## Pseudomonas putida dctA, C4-dicarboxylate transport protein [Q88NL9]

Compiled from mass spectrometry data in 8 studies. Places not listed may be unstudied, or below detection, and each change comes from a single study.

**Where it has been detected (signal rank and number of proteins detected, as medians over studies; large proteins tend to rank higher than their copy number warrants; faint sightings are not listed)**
  cultured cells | no. 1200 of 2000 (5 studies, 540 to 1700)

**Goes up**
  engineered Pseudomonas putida KT2440 strain grown in M9 minimal medium; L-malate added to D-alanine vs D-alanine alone: 2.5-fold (n=3)
  engineered Pseudomonas putida KT2440 strain grown in M9 minimal medium; p-coumarate added to D-alanine and L-malate vs D-alanine and L-malate alone: 5.8-fold (n=3)
  Pseudomonas putida KT2440 CRISPRi strains engineered for isoprenol production; CRISPRi PP_0751+PP_4191 vs control strain: 11-fold (n=3)

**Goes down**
  Pseudomonas putida KT2440 strain HGL0496 cultured in M9 glucose medium; isoprenol vs no isoprenol: 3-fold (n=3)
  Pseudomonas putida KT2440 strain HGL0500 cultured in M9 glucose medium; isoprenol vs no isoprenol: 2.9-fold (n=3)
  Pseudomonas putida KT2440 strain HGL0638 cultured in M9 glucose medium; isoprenol vs no isoprenol: 3.7-fold (n=3)
  cells of engineered Pseudomonas putida KT2440 strains; evolved strain LSM1 vs parental strain JE3692, both in high sugar mixture medium: 7.2-fold (n=4)
  cells of engineered Pseudomonas putida KT2440 strains; high sugar mixture vs glucose minimal medium, evolved strain LSM1: 12-fold (n=4)
  Pseudomonas putida KT2440 engineered strain 2595; 24 h vs 8 h in deepwell plates: quantified only in deepwell 8 h (n=3)
  Pseudomonas putida KT2440 engineered strain 2595; 24 h vs 8 h in tubes: 4.3-fold (n=3)
  Pseudomonas putida KT2440 engineered strain 2595; 48 h vs 8 h in tubes: 2.6-fold (n=3)
  Pseudomonas putida KT2440 cells; 0.5 uM PQQ vs DMSO, start-phase culture: 3.9-fold (n=4)
  Pseudomonas putida KT2440 cells; 50 uM PQQ vs DMSO, start-phase culture: 2.2-fold (n=4)
  rhamnolipid-producing Pseudomonas putida JAG1 (KT2440 derivative) cells grown in M9 mineral medium; acetate vs glucose as sole carbon source: 2.2-fold (n=5)